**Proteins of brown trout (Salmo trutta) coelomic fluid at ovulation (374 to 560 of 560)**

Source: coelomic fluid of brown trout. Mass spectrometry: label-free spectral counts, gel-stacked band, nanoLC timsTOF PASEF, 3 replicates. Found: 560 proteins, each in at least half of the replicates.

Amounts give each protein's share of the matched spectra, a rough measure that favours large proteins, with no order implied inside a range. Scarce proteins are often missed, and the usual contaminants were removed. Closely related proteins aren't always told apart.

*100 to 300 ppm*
XP_029546532.1 (14-3-3 protein epsilon-like isoform X1); XP_029547013.1 (clathrin heavy chain 1 isoform X1); XP_029548616.1 (filamin-B); XP_029549328.1 (acidic mammalian chitinase-like); XP_029549880.1 (uncharacterized protein LOC115150579); XP_029550661.1 (hepatocyte growth factor-like protein); XP_029551359.1 (profilin-2-like); XP_029551774.1 (myeloid-derived growth factor-like); XP_029551819.1 (lipoprotein lipase-like); XP_029551881.1 (neurocan core protein-like); XP_029552002.1 (phosphatidylcholine-sterol acyltransferase-like); XP_029552255.1 (complement component C8 gamma chain); XP_029552419.1 (calumenin-B); XP_029553188.1 (ladderlectin-like).
XP_029553396.1 (actin-related protein 2-A-like); XP_029554291.1 (glutathione S-transferase omega-1); XP_029555912.1 (coagulation factor XIII A chain-like isoform X1); XP_029558159.1 (dnaJ homolog subfamily B member 11-like); XP_029558234.1 (microfibril-associated glycoprotein 4-like); XP_029559582.1 (integrin beta-4-like isoform X1); XP_029560168.1 (gelsolin-like); XP_029560498.1 (glypican-1-like); XP_029560735.1 (selenoprotein Pb-like); XP_029561112.1 (ADP-ribosylation factor 1-like isoform X1); XP_029561254.1 (peroxiredoxin); XP_029562964.1 (cysteine-rich motor neuron 1 protein-like); XP_029565147.1 (gelsolin-like); XP_029565863.1 (peptidyl-prolyl cis-trans isomerase A-like).
XP_029566039.1 (protein SET-like); XP_029566108.1 (protein crumbs homolog 2-like); XP_029569591.1 (chloride intracellular channel protein 4); XP_029570299.1 (uncharacterized protein LOC115162922); XP_029570418.1 (coagulation factor XIII A chain-like); XP_029570525.1 (delta-like protein C); XP_029571224.1 (heat shock cognate 70 kDa protein-like); XP_029571251.1 (CD166 antigen homolog A-like isoform X1); XP_029572831.1 (prosaposin-like); XP_029572988.1 (bone morphogenetic protein 1-like isoform X1); XP_029574755.1 (C4b-binding protein alpha chain-like isoform X1); XP_029574758.1 (uncharacterized protein LOC115165643); XP_029575517.1 (WAP four-disulfide core domain protein 2-like); XP_029575768.1 (plastin-3-like).
XP_029576301.1 (cathepsin D-like); XP_029576880.1 (dipeptidase 2-like); XP_029576979.1 (glutathione peroxidase 3-like); XP_029577040.1 (nucleobindin-2-like isoform X1); XP_029577084.1 (transforming growth factor-beta-induced protein ig-h3-like); XP_029577099.1 (CD81 antigen-like); XP_029578652.1 (membrane cofactor protein-like isoform X1); XP_029578657.1 (complement receptor type 2-like isoform X1); XP_029579926.1 (deoxyribonuclease gamma-like); XP_029580018.1 (aerolysin-like protein); XP_029580108.1 (neutral alpha-glucosidase AB-like isoform X1); XP_029582187.1 (complement factor H-like); XP_029582396.1 (glutathione S-transferase P-like); XP_029583084.1 (heme-binding protein 2-like).
XP_029583436.1 (synaptic vesicle membrane protein VAT-1 homolog); XP_029583470.1 (heat shock 70 kDa protein-like); XP_029583515.1 (complement C1q-like protein 2); XP_029584048.1 (rho GDP-dissociation inhibitor 1-like); XP_029584239.1 (coronin-1A-like isoform X1); XP_029584413.1 (CD97 antigen-like); XP_029584839.1 (galectin-3-binding protein A-like isoform X1); XP_029584841.1 (metalloproteinase inhibitor 2-like); XP_029585273.1 (cathepsin B-like); XP_029585399.1 (alpha-1,3-mannosyl-glycoprotein 4-beta-N-acetylglucosaminyltransferase B-like); XP_029586725.1 (bifunctional epoxide hydrolase 2-like); XP_029586871.1 (beta-mannosidase); XP_029587291.1 (trypsin-3-like); XP_029587549.1 (C-type lectin domain family 4 member M-like).
XP_029587554.1 (ladderlectin-like isoform X1); XP_029587875.1 (tropomyosin alpha-3 chain isoform X5); XP_029588148.1 (digestive cysteine proteinase 1-like); XP_029588181.1 (programmed cell death 6-interacting protein isoform X1); XP_029588473.1 (collagen alpha-2(I) chain-like); XP_029589732.1 (CCN family member 2-like); XP_029590117.1 (complement C1q-like protein 2 isoform X1); XP_029590148.1 (creatine kinase B-type-like); XP_029590904.1 (tetranectin-like); XP_029591118.1 (type-4 ice-structuring protein-like); XP_029591387.1 (uncharacterized protein LOC115175900); XP_029591561.1 (probable thiopurine S-methyltransferase isoform X1); XP_029591605.1 (chloride intracellular channel protein 1-like); XP_029591773.1 (apolipoprotein Eb-like).
XP_029592940.1 (cathepsin S-like); XP_029593262.1 (cytosolic non-specific dipeptidase-like); XP_029593370.1 (gamma-glutamylcyclotransferase-like); XP_029593438.1 (glyceraldehyde-3-phosphate dehydrogenase); XP_029594227.1 (apolipoprotein C-I-like); XP_029594418.1 (complement C1q-like protein 2 isoform X1); XP_029596014.1 (catalase-like); XP_029596172.1 (cathepsin S-like); XP_029596273.1 (vitamin K-dependent protein Z-like); XP_029596490.1 (uncharacterized protein LOC115179237); XP_029596929.1 (growth arrest-specific protein 6 isoform X1); XP_029597114.1 (uncharacterized protein LOC115179621 isoform X1); XP_029597217.1 (neuropilin-2-like isoform X1); XP_029597806.1 (fish-egg lectin-like).
XP_029598708.1 (aldo-keto reductase family 1 member B1-like isoform X1); XP_029598870.1 (tubulin alpha-1A chain-like); XP_029599039.1 (vitamin K-dependent protein S-like); XP_029599370.1 (cartilage acidic protein 1-like); XP_029600395.1 (apolipoprotein A-IV-like); XP_029600544.1 (trypsin-1); XP_029601242.1 (phosphoglucomutase-2-like isoform X1); XP_029602817.1 (14-3-3 protein beta/alpha-A-like); XP_029605790.1 (acid ceramidase-like); XP_029605945.1 (ecto-ADP-ribosyltransferase 4-like isoform X1); XP_029608600.1 (otoraplin); XP_029609391.1 (acidic mammalian chitinase-like); XP_029610023.1 (hemicentin-1-like); XP_029610642.1 (equistatin-like).
XP_029611176.1 (apolipoprotein D-like); XP_029612156.1 (carboxypeptidase B2-like); XP_029614159.1 (lactadherin-like isoform X1); XP_029614341.1 (nucleoside diphosphate kinase A-like); XP_029614489.1 (zona pellucida sperm-binding protein 4-like isoform X1); XP_029614566.1 (CD44 antigen-like); XP_029615499.1 (immunoglobulin kappa light chain-like); XP_029616187.1 (thioredoxin-like); XP_029620330.1 (retinol-binding protein 4); XP_029621437.1 (cystatin-like); XP_029621503.1 (calpain-2 catalytic subunit-like); XP_029624914.1 (complement C1q-like protein 2); XP_029625223.1 (argininosuccinate synthase); XP_029625790.1 (lipocalin-like).
XP_029626092.1 (CMP-N-acetylneuraminate-beta-galactosamide-alpha-2,3-sialyltransferase 1-like); XP_029626176.1 (uncharacterized protein LOC115204635 isoform X1); XP_029626239.1 (superoxide dismutase); XP_029626285.1 (complement C1q subcomponent subunit B-like); XP_029626534.1 (glutathione S-transferase P-like); XP_029630113.1 (dystroglycan-like); XP_029630131.1 (gamma-glutamyl hydrolase-like); XP_029630592.1 (uncharacterized protein LOC115207553); XP_029632245.1 (phospholipid transfer protein-like isoform X1); XP_029632588.1 (malate dehydrogenase, cytoplasmic-like isoform X1).

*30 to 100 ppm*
XP_029547506.1 (oligodendrocyte-myelin glycoprotein-like); XP_029553367.1 (testican-2 isoform X1); XP_029554918.1 (vinculin isoform X1); XP_029559742.1 (glutenin, high molecular weight subunit DX5-like); XP_029560857.1 (collagen alpha-1(XV) chain isoform X1); XP_029560882.1 (glutamine synthetase); XP_029562572.1 (cystathionine gamma-lyase-like); XP_029562629.1 (calreticulin-like).
XP_029563747.1 (4-trimethylaminobutyraldehyde dehydrogenase); XP_029563943.1 (complement factor H-related protein 4-like isoform X3); XP_029564427.1 (neutrophil gelatinase-associated lipocalin isoform X1); XP_029565724.1 (collagen alpha-1(XI) chain-like); XP_029565752.1 (low-density lipoprotein receptor-related protein 2-like); XP_029566177.1 (alpha-aminoadipic semialdehyde dehydrogenase); XP_029569409.1 (latent-transforming growth factor beta-binding protein 2-like isoform X1); XP_029570498.1 (echinoderm microtubule-associated protein-like 2 isoform X1).
XP_029571574.1 (galactose-3-O-sulfotransferase 2-like); XP_029572337.1 (inactive carboxypeptidase-like protein X2 isoform X1); XP_029572699.1 (transitional endoplasmic reticulum ATPase-like); XP_029574124.1 (transketolase-like); XP_029577028.1 (coatomer subunit beta-like); XP_029577878.1 (midkine-B-like); XP_029579761.1 (heat shock protein HSP 90-alpha-like); XP_029580049.1 (glutathione S-transferase Mu 3-like).
XP_029580459.1 (keratin, type II cytoskeletal 8-like); XP_029582228.1 (C1GALT1-specific chaperone 1-like); XP_029583466.1 (2',3'-cyclic-nucleotide 3'-phosphodiesterase-like isoform X1); XP_029583644.1 (insulin-like growth factor-binding protein complex acid labile subunit); XP_029583699.1 (glucosidase 2 subunit beta-like); XP_029586070.1 (NPC intracellular cholesterol transporter 2); XP_029588173.1 (fatty acid-binding protein, heart); XP_029588391.1 (tubulointerstitial nephritis antigen-like).
XP_029588507.1 (polypeptide N-acetylgalactosaminyltransferase 12-like isoform X1); XP_029589624.1 (nucleotide exchange factor SIL1-like isoform X1); XP_029589659.1 (acid sphingomyelinase-like phosphodiesterase 3a); XP_029590608.1 (tubulointerstitial nephritis antigen-like); XP_029593716.1 (methanethiol oxidase); XP_029594147.1 (basal cell adhesion molecule-like isoform X1); XP_029596270.1 (coagulation factor X-like); XP_029596309.1 (amyloid-beta precursor protein isoform X1).
XP_029597464.1 (actin-related protein 2/3 complex subunit 2); XP_029598535.1 (coatomer subunit gamma-2); XP_029599033.1 (beta-mannosidase-like); XP_029600060.1 (histone H4); XP_029616702.1 (leukotriene A-4 hydrolase-like); XP_029617503.1 (lumican-like isoform X1); XP_029621403.1 (catechol O-methyltransferase domain-containing protein 1 isoform X1); XP_029624646.1 (peptidyl-prolyl cis-trans isomerase A-like).
XP_029627865.1 (transforming growth factor-beta-induced protein ig-h3-like isoform X1); XP_029628591.1 (alpha-actinin-4 isoform X1); XP_029631509.1 (cathepsin Z-like).